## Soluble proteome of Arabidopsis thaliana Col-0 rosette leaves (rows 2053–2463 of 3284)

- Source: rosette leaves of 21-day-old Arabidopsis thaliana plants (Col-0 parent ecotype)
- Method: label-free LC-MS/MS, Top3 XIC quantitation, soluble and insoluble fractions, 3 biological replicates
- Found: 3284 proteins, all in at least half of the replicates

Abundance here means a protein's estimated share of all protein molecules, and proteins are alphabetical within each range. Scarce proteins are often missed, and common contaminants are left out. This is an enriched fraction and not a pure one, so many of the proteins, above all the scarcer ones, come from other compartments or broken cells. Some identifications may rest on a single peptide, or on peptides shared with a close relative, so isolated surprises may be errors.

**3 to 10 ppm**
gene_name	protein_name
ABCB2	ABC transporter B family member 2
ABCB26	ABC transporter B family member 26, chloroplastic
ABCC2	ABC transporter D family member 2, chloroplastic
ABH1	Nuclear cap-binding protein subunit 1
ACT11	Actin-11
ADF4	Actin-depolymerizing factor 4
ADT2	Arogenate dehydratase/prephenate dehydratase 2, chloroplastic
AGAL3	Alpha-galactosidase 3
AGD6	Probable ADP-ribosylation factor GTPase-activating protein AGD6
AGD8	Probable ADP-ribosylation factor GTPase-activating protein AGD8
AGO1	Protein argonaute 1
AHP2	Histidine-containing phosphotransfer protein 2
AIG2A	Protein AIG2 A
AK1	Aspartokinase 1, chloroplastic
ALA3	Phospholipid-transporting ATPase 3
ALIS3	ALA-interacting subunit 3
ALY1	THO complex subunit 4A
AP1M2	AP-1 complex subunit mu-2
APR1	5'-adenylylsulfate reductase 1, chloroplastic
APX6	Putative L-ascorbate peroxidase 6
ARA1	L-arabinokinase
ARGAH1	Arginase 1, mitochondrial
ARID5	AT-rich interactive domain-containing protein 5
ARP2	Large ribosomal subunit protein uL3y
ASA2	Anthranilate synthase alpha subunit 2, chloroplastic
At1g03900	Uncharacterized protein At1g03900
At1g06900	Nardilysin-like
At1g14650	Probable splicing factor 3A subunit 1
At1g16700	NADH dehydrogenase [ubiquinone] iron-sulfur protein 8-B, mitochondrial
At1g26460	Pentatricopeptide repeat-containing protein At1g26460, mitochondrial
At1g27530	Ubiquitin-fold modifier-conjugating enzyme 1
At1g28350	Tyrosine--tRNA ligase 2, cytoplasmic
At1g31850	Probable methyltransferase PMT20
At1g33170	Probable methyltransferase PMT18
At1g36730	Probable eukaryotic translation initiation factor 5-1
At1g51060	Probable histone H2A.1
At1g52360	Coatomer subunit beta'-2
At1g55890	Small ribosomal subunit protein mS78 (rPPR3a)
At1g60070	AP-1 complex subunit gamma-2
At1g61900	Uncharacterized GPI-anchored protein At1g61900
At1g78180	Probable mitochondrial adenine nucleotide transporter BTL2
At1g79010	NADH dehydrogenase [ubiquinone] iron-sulfur protein 8-A, mitochondrial
At2g26730	Probable inactive receptor kinase At2g26730
At2g30170	Probable protein phosphatase 2C 26
At2g37240	Thioredoxin-like protein AAED1, chloroplastic
At2g45640	Histone deacetylase complex subunit SAP18
At2g47970	NPL4-like protein 2
At3g02770	Putative 4-hydroxy-4-methyl-2-oxoglutarate aldolase 1
At3g04930	Probable transcription factor At3g04930
At3g05230	Signal peptidase complex subunit 3A
At3g08610	NADH dehydrogenase [ubiquinone] 1 alpha subcomplex subunit 1
At3g13160	Small ribosomal subunit protein mS79 (rPPR3b)
At3g16530	Lectin-like protein At3g16530
At3g18410	NADH dehydrogenase [ubiquinone] 1 beta subcomplex subunit 10-B
At3g46100	Histidine--tRNA ligase, chloroplastic/mitochondrial
At3g48460	GDSL esterase/lipase At3g48460
At4g00165	Putative lipid-binding protein At4g00165
At4g01037	Protein WHAT'S THIS FACTOR 1 homolog, chloroplastic
At4g05090	Putative 3'(2'),5'-bisphosphate nucleotidase, mitochondrial
At4g13720	Inosine triphosphate pyrophosphatase
At4g24780	Probable pectate lyase 18
At4g34480	Glucan endo-1,3-beta-glucosidase 7
At4g35850	Pentatricopeptide repeat-containing protein At4g35850, mitochondrial
At5g03345	Membrane magnesium transporter
At5g03900	Uncharacterized protein At5g03900, chloroplastic
At5g08100	Isoaspartyl peptidase/L-asparaginase 1
At5g08180	H/ACA ribonucleoprotein complex subunit 2-like protein
At5g12110	Elongation factor 1-beta 1
At5g16730	WEB family protein At5g16730, chloroplastic
At5g23250	Succinate--CoA ligase [ADP-forming] subunit alpha-2, mitochondrial
At5g27670	Probable histone H2A.5
At5g59870	Probable histone H2A.7
At5g65350	Histone H3-like 5
atpI	ATP synthase subunit a, chloroplastic
ATTI4	Defensin-like protein 196
BET11	Bet1-like SNARE 1-1
BETAA-AD	Beta-adaptin-like protein A
BFRUCT3	Acid beta-fructofuranosidase 3, vacuolar
BGAL6	Beta-galactosidase 6
BGLU26	Beta-glucosidase 26, peroxisomal
BGLU42	Beta-glucosidase 42
BSL1	Serine/threonine-protein phosphatase BSL1
C50	Chaperone protein dnaJ 50
CALS9	Callose synthase 9
CAM2	Calmodulin-2
CBL2	Calcineurin B-like protein 2
CBSDUF2	DUF21 domain-containing protein At4g14230
CBSX1	CBS domain-containing protein CBSX1, chloroplastic
CESA1	Cellulose synthase A catalytic subunit 1 [UDP-forming]
CFIS2	Pre-mRNA cleavage factor Im 25 kDa subunit 2
CGL160	Protein CONSERVED ONLY IN THE GREEN LINEAGE 160, chloroplastic
CGR3	Probable pectin methylesterase CGR3
CHS	Chalcone synthase
CINV1	Alkaline/neutral invertase CINV1
CIPK9	CBL-interacting serine/threonine-protein kinase 9
CM1	Chorismate mutase 1, chloroplastic
CML10	Calmodulin-like protein 10
COG0212	5-formyltetrahydrofolate cyclo-ligase-like protein COG0212
COG4	Conserved oligomeric Golgi complex subunit 4
COX2	Cytochrome c oxidase subunit 2
CPA	N-carbamoylputrescine amidase
CPLS1	ATP-dependent Clp protease adapter protein CLPS1, chloroplastic
CPN10-1	10 kDa chaperonin 1, chloroplastic
CPN60B4	Chaperonin 60 subunit beta 4, chloroplastic
CRRSP38	Cysteine-rich repeat secretory protein 38
CRWN1	Protein CROWDED NUCLEI 1
CSD3	Superoxide dismutase [Cu-Zn] 3
CSN2	COP9 signalosome complex subunit 2
CSY2	Citrate synthase 2, peroxisomal
CURT1D	Protein CURVATURE THYLAKOID 1D, chloroplastic
CUT1	3-ketoacyl-CoA synthase 6
CXE4	Probable carboxylesterase 4, mitochondrial
CYCLASE2	Cyclase-like protein 2
CYP18-1	Peptidyl-prolyl cis-trans isomerase CYP18-1
CYP19-2	Peptidyl-prolyl cis-trans isomerase CYP19-2
CYP21-4	Peptidyl-prolyl cis-trans isomerase CYP21-4
CYP22	Peptidyl-prolyl cis-trans isomerase CYP22
CYS4	Cysteine proteinase inhibitor 4
CYTB5-B	Cytochrome b5 isoform B
CYTC-2	Cytochrome c-2
DCP5	Protein decapping 5
DELTA-OAT	Ornithine aminotransferase, mitochondrial
DRP3A	Dynamin-related protein 3A
DSK2A	Ubiquitin domain-containing protein DSK2a
ECR1	NEDD8-activating enzyme E1 catalytic subunit
EFTS	Elongation factor Ts, mitochondrial
EGY1	Probable zinc metalloprotease EGY1, chloroplastic
EIF2A	Eukaryotic translation initiation factor 2 subunit alpha
ELF5A-3	Eukaryotic translation initiation factor 5A-3
ELI5	Phenylacetaldehyde synthase
ENO3	Cytosolic enolase 3
EPSIN1	Clathrin interactor EPSIN 1
ERD15	Protein EARLY RESPONSIVE TO DEHYDRATION 15
ERDJ2A	DnaJ protein ERDJ2A
ETFA	Electron transfer flavoprotein subunit alpha, mitochondrial
EXL3	Protein EXORDIUM-like 3
EXLA1	Expansin-like A1
EXPA6	Expansin-A6
FAP3	Fatty-acid-binding protein 3, chloroplastic
FAX1	Protein FATTY ACID EXPORT 1, chloroplastic
FAX2	Protein FATTY ACID EXPORT 2, chloroplastic
FHIT	Bifunctional bis(5'-adenosyl)-triphosphatase/adenylylsulfatase FHIT
FMOGS-OX3	Flavin-containing monooxygenase FMO GS-OX3
FPGS2	Folylpolyglutamate synthase
FPS2	Farnesyl pyrophosphate synthase 2
FREE1	Protein FREE1
FTSH3	ATP-dependent zinc metalloprotease FTSH 3, mitochondrial
FTSH4	ATP-dependent zinc metalloprotease FTSH 4, mitochondrial
FTSHI2	Probable inactive ATP-dependent zinc metalloprotease FTSHI 2, chloroplastic
FTSZ2-2	Cell division protein FtsZ homolog 2-2, chloroplastic
FUC95A	Alpha-L-fucosidase 2
FYPP1	Phytochrome-associated serine/threonine-protein phosphatase 1
GAE1	UDP-glucuronate 4-epimerase 1
GAMMACA1	Gamma carbonic anhydrase 1, mitochondrial
GAUT9	Probable galacturonosyltransferase 9
GEBPL	GLABROUS1 enhancer-binding protein-like
GFA2	Chaperone protein dnaJ GFA2, mitochondrial
GGT1	Glutathione hydrolase 1
GLL22	GDSL esterase/lipase 22
GMI1	Structural maintenance of chromosomes flexible hinge domain-containing protein GMI1
GPX5	Probable glutathione peroxidase 5
GPX8	Probable glutathione peroxidase 8
GSNAP	Gamma-soluble NSF attachment protein
GSTZ1	Glutathione S-transferase Z1
GYRBM	DNA gyrase subunit B, mitochondrial
HEXO1	Beta-hexosaminidase 1
HIPL2	HIPL2 protein
HIR1	Hypersensitive-induced response protein 1
HIR4	Hypersensitive-induced response protein 4
HISN5B	Imidazoleglycerol-phosphate dehydratase 2, chloroplastic
HOS15	WD40 repeat-containing protein HOS15
HPAT1	Hydroxyproline O-arabinosyltransferase 1
HSP70-16	Heat shock 70 kDa protein 16
HTR4	Histone H3.3
IDH6	Isocitrate dehydrogenase [NAD] catalytic subunit 6, mitochondrial
IPK2a	Inositol polyphosphate multikinase alpha
IPMS2	2-isopropylmalate synthase 2, chloroplastic
IPS3	Probable inositol 3-phosphate synthase isozyme 3
IQD31	Protein IQ-DOMAIN 31
IQD32	Protein IQ-DOMAIN 32
IVD	Isovaleryl-CoA dehydrogenase, mitochondrial
JAL5	Jacalin-related lectin 5
JOX2	Jasmonate-induced oxygenase 2
KDSA2	2-dehydro-3-deoxyphosphooctonate aldolase 2
KEA3	K(+) efflux antiporter 3, chloroplastic
KING1	SNF1-related protein kinase regulatory subunit gamma-1
KTI12	Protein KTI12 homolog
KTI5	Kunitz trypsin inhibitor 5
LACS2	Long chain acyl-CoA synthetase 2
LACS8	Long chain acyl-CoA synthetase 8
LHCB1.3	Chlorophyll a-b binding protein 1, chloroplastic
LIP1	Lipoyl synthase, mitochondrial
LKHA4	Leucine aminopeptidase
LOG8	Cytokinin riboside 5'-monophosphate phosphoribohydrolase LOG8
LON1	Lon protease homolog 1, mitochondrial
LOX1	Linoleate 9S-lipoxygenase 1
LSF2	Phosphoglucan phosphatase LSF2, chloroplastic
LSH10	Protein LIGHT-DEPENDENT SHORT HYPOCOTYLS 10
LSM8	Sm-like protein LSM8
LTL1	GDSL esterase/lipase LTL1
LTPG11	Non-specific lipid transfer protein GPI-anchored 11
LUT2	Lycopene epsilon cyclase, chloroplastic
LYSA1	Diaminopimelate decarboxylase 1, chloroplastic
MAGO	Protein mago nashi homolog
MAP1A	Methionine aminopeptidase 1A
MAP1D	Methionine aminopeptidase 1D, chloroplastic/mitochondrial
MAP2B	Methionine aminopeptidase 2B
MDH2	Malate dehydrogenase 2, cytoplasmic
MFDX2	Adrenodoxin-like protein 2, mitochondrial
MGD1	Monogalactosyldiacylglycerol synthase 1, chloroplastic
MKK5	Mitogen-activated protein kinase kinase 5
MLP28	MLP-like protein 28
MOB1B	MOB kinase activator-like 1B
MORF6	Multiple organellar RNA editing factor 6, mitochondrial
MPPalpha2	Probable mitochondrial-processing peptidase subunit alpha-2, chloroplastic/mitochondrial
MSRA3	Peptide methionine sulfoxide reductase A3
MTV1	Protein MODIFIED TRANSPORT TO THE VACUOLE 1
ndhO	NAD(P)H-quinone oxidoreductase subunit O, chloroplastic
NFYB2	Nuclear transcription factor Y subunit B-2
NHL3	NDR1/HIN1-like protein 3
NIFU2	NifU-like protein 2, chloroplastic
NMT3	Phosphoethanolamine N-methyltransferase 3
NOP5-1	Probable nucleolar protein 5-1
NPF2.10	Protein NRT1/ PTR FAMILY 2.10
NRPB10	DNA-directed RNA polymerases II, IV and V subunit 10
NSP5	Thiohydroximate-O-sulfate sulfur/sulfate-lyase (nitrile-forming) NSP5
NTR2	Thioredoxin reductase 2
NUDT19	Nudix hydrolase 19, chloroplastic
NUDT26	Nudix hydrolase 26, chloroplastic
NUDT7	Nudix hydrolase 7
NUP155	Nuclear pore complex protein NUP155
NUP93A	Nuclear pore complex protein NUP93A
NUP93B	Nuclear pore complex protein NUP93B
NUP98A	Nuclear pore complex protein NUP98A
OEP37	Outer envelope pore protein 37, chloroplastic
OHP1	Light-harvesting complex-like protein OHP1, chloroplastic
P58IPK	DnaJ protein P58IPK homolog
PAC	Protein PALE CRESS, chloroplastic
PAE2	Proteasome subunit alpha type-5-B
PAL2	Phenylalanine ammonia-lyase 2
PAO	Pheophorbide a oxygenase, chloroplastic
PBC1	Proteasome subunit beta type-3-A
PBD1	Proteasome subunit beta type-2-A
PCNA	Proliferating cellular nuclear antigen 1
PDAT1	Phospholipid:diacylglycerol acyltransferase 1
PDC2	Pyruvate decarboxylase 2
PDH-E1 BETA	Pyruvate dehydrogenase E1 component subunit beta-2, chloroplastic
PDIL1-6	Protein disulfide isomerase-like 1-6
PDIL2-2	Protein disulfide-isomerase like 2-2
PDIL5-4	Protein disulfide-isomerase 5-4
PER22	Peroxidase 22
PER33	Peroxidase 33
PFD4	Prefoldin subunit 4
PFK1	ATP-dependent 6-phosphofructokinase 1
PFK2	ATP-dependent 6-phosphofructokinase 2
PFK5	ATP-dependent 6-phosphofructokinase 5, chloroplastic
PFK7	ATP-dependent 6-phosphofructokinase 7
PGLP2	Phosphoglycolate phosphatase 2
PH1	Pleckstrin homology domain-containing protein 1
PIP1-3	Aquaporin PIP1-3
PKP3	Plastidial pyruvate kinase 3, chloroplastic
PLA2-ALPHA	Phospholipase A2-alpha
PMD1	Peroxisomal and mitochondrial division factor 1
PMRT15	Protein arginine N-methyltransferase 1.5
PPC4-2	Probable protein phosphatase 2C 21
PPH1	Protein phosphatase 2C 57
PPOX2	Protoporphyrinogen oxidase 2, chloroplastic/mitochondrial
PPT1	Phosphoenolpyruvate/phosphate translocator 1, chloroplastic
PRA1F3	PRA1 family protein F3
PREP2	Presequence protease 2, chloroplastic/mitochondrial
PROC1	Pyrroline-5-carboxylate reductase
PSAH2	Photosystem I reaction center subunit VI-2, chloroplastic
PSAT2	Phosphoserine aminotransferase 2, chloroplastic
psbL	Photosystem II reaction center protein L
PSY1	Phytoene synthase 1, chloroplastic
PTC52	Protochlorophyllide-dependent translocon component 52, chloroplastic
PTEN2A	Phosphatidylinositol 3,4,5-trisphosphate 3-phosphatase and protein-tyrosine-phosphatase PTEN2A
PU1	Pullulanase 1, chloroplastic
PUB1	Probable ubiquitin conjugation factor E4
PUR2	Phosphoribosylamine--glycine ligase, chloroplastic
PUX10	Plant UBX domain-containing protein 10
PUX5	Plant UBX domain-containing protein 5
PYD3	Beta-ureidopropionase
QS	Quinolinate synthase, chloroplastic
QUA3	Probable pectin methyltransferase QUA3
RABA1B	Ras-related protein RABA1b
RABB1B	Ras-related protein RABB1b
RABC1	Ras-related protein RABC1
RABH1B	Ras-related protein RABH1b
RAD23B	Ubiquitin receptor RAD23b
RANBP1C	Ran-binding protein 1 homolog c
RANGAP1	RAN GTPase-activating protein 1
RBG3	Glycine-rich RNA-binding protein 3, mitochondrial
RBG4	Glycine-rich RNA-binding protein 4, mitochondrial
RBL15	Rhomboid-like protein 15
RCE1	NEDD8-conjugating enzyme Ubc12
RD21B	Probable cysteine protease RD21B
RDL2	Probable cysteine protease RDL2
RFNR1	Ferredoxin--NADP reductase, root isozyme 1, chloroplastic
RFS5	Probable galactinol--sucrose galactosyltransferase 5
RFS6	Probable galactinol--sucrose galactosyltransferase 6
RGLG4	E3 ubiquitin-protein ligase RGLG4
RH35	DEAD-box ATP-dependent RNA helicase 35
RH6	DEAD-box ATP-dependent RNA helicase 6
RH7	DEAD-box ATP-dependent RNA helicase 7
RHM3	Trifunctional UDP-glucose 4,6-dehydratase/UDP-4-keto-6-deoxy-D-glucose 3,5-epimerase/UDP-4-keto-L-rhamnose-reductase RHM3
RIN1	RuvB-like protein 1
RNP1	Heterogeneous nuclear ribonucleoprotein 1
RPL12C	Large ribosomal subunit protein uL11x
RPL18AC	Large ribosomal subunit protein eL20x
RPL19B	Large ribosomal subunit protein eL19z
RPL19C	Large ribosomal subunit protein eL19y
RPL27B	Large ribosomal subunit protein eL27y
RPL30C	Large ribosomal subunit protein eL30x
RPL31C	Large ribosomal subunit protein eL31x
RPL37B	Large ribosomal subunit protein eL37y
RPN13	26S proteasome regulatory subunit RPN13
RPN1B	26S proteasome non-ATPase regulatory subunit 2 homolog B
RPN3B	26S proteasome non-ATPase regulatory subunit 3 homolog B
RPN9A	26S proteasome non-ATPase regulatory subunit 13 homolog A
RPP2D	Large ribosomal subunit protein P2w
RPS11B	Small ribosomal subunit protein uS17y
RPS15A	Small ribosomal subunit protein uS19u
RPS29A	Small ribosomal subunit protein uS14z/uS14y/uS14x
RPT6A	26S proteasome regulatory subunit 8 homolog A
RRP41L	Exosome complex component RRP41-like
RSZ22	Serine/arginine-rich splicing factor RSZ22
RTNLB5	Reticulon-like protein B5
RZ1A	Glycine-rich RNA-binding protein RZ1A
SAC7	Phosphoinositide phosphatase SAC7
SARD4	Protein SAR DEFICIENT 4
SBT2.6	Subtilisin-like protease SBT2.6
SBT4.1	Subtilisin-like protease SBT4.1
SCAMP4	Secretory carrier-associated membrane protein 4
SCPL20	Serine carboxypeptidase-like 20
SCPL29	Serine carboxypeptidase-like 29
SDH2-1	Succinate dehydrogenase [ubiquinone] iron-sulfur subunit 1, mitochondrial
SDR	Tropinone reductase homolog At2g29360
SEC10b	Exocyst complex component SEC10b
SEC24C	Protein transport protein SEC24 C
SEC5A	Exocyst complex component SEC5A
SEC6	Exocyst complex component SEC6
SGPP	Haloacid dehalogenase-like hydrolase domain-containing protein Sgpp
SH3P1	SH3 domain-containing protein 1
SH3P3	SH3 domain-containing protein 3
SKP1B	SKP1-like protein 1B
SNAP33	SNAP25 homologous protein SNAP33
SNX2A	Sorting nexin 2A
SP1L3	Protein SPIRAL1-like 3
SPS4	Sucrose-phosphate synthase 4
SPT6	Transcription elongation factor SPT6 homolog
SQS1	Squalene synthase 1
SRC2	Protein SRC2 homolog
SRK2D	Serine/threonine-protein kinase SRK2D
SS2	Starch synthase 2, chloroplastic/amyloplastic
SS4	Probable starch synthase 4, chloroplastic/amyloplastic
STP1	Sugar transport protein 1
SUC2	Sucrose transport protein SUC2
SWEET11	Bidirectional sugar transporter SWEET11
TATC	Sec-independent protein translocase protein TATC, chloroplastic
TGD3	Protein TRIGALACTOSYLDIACYLGLYCEROL 3, chloroplastic
TH1	Thiamine biosynthetic bifunctional enzyme TH1, chloroplastic
TIC21	Protein TIC 21, chloroplastic
TIM22-2	Chloroplastic import inner membrane translocase subunit TIM22-2
TIM23-2	Mitochondrial import inner membrane translocase subunit TIM23-2
TIP2-1	Aquaporin TIP2-1
TIP41L	TIP41-like protein
TMK4	Receptor-like kinase TMK4
TMN12	Transmembrane 9 superfamily member 12
TMN3	Transmembrane 9 superfamily member 3
TOL3	TOM1-like protein 3
TOL6	TOM1-like protein 6
TOL9	TOM1-like protein 9
TOM20-2	Mitochondrial import receptor subunit TOM20-2
TPC1	Two pore calcium channel protein 1
TPLATE	Protein TPLATE
TPR4	Topless-related protein 4
TPS17	Terpenoid synthase 17
TRX2	Thioredoxin H2
TRX4	Thioredoxin H4
TTL	Uric acid degradation bifunctional protein TTL
TUBA1	Tubulin alpha-1 chain
TUBB1	Tubulin beta-1 chain
TYRAAT2	Arogenate dehydrogenase 2, chloroplastic
U2B''	U2 small nuclear ribonucleoprotein B''
UBA2	Ubiquitin-activating enzyme E1 2
UBC7	Ubiquitin-conjugating enzyme E2 7
UBP13	Ubiquitin C-terminal hydrolase 13
UCH2	Ubiquitin carboxyl-terminal hydrolase 2
UGD4	UDP-glucose 6-dehydrogenase 4
UGE4	UDP-glucose 4-epimerase 4
UGT71B1	UDP-glycosyltransferase 71B1
UGT71C4	Flavonol 3-O-glucosyltransferase UGT71C4
UGT79B2	UDP-glycosyltransferase 79B2
VAC14	Protein VAC14 homolog
VCR	Varicose-related protein
VDAC4	Mitochondrial outer membrane protein porin 4
VHA-a1	V-type proton ATPase subunit a1
VHA-d1	V-type proton ATPase subunit d1
VHA-d2	V-type proton ATPase subunit d2
VPS32.1	Vacuolar protein sorting-associated protein 32 homolog 1
VTE4	Tocopherol O-methyltransferase, chloroplastic
WAT1	Protein WALLS ARE THIN 1
WDL4	Protein WVD2-like 4
XTH24	Xyloglucan endotransglucosylase/hydrolase protein 24
XTH32	Probable xyloglucan endotransglucosylase/hydrolase protein 32
XTH6	Probable xyloglucan endotransglucosylase/hydrolase protein 6
Y14	RNA-binding protein Y14
ycf2-A	Protein Ycf2
Z-ISO	15-cis-zeta-carotene isomerase, chloroplastic
ZFN1	Zinc finger CCCH domain-containing protein 33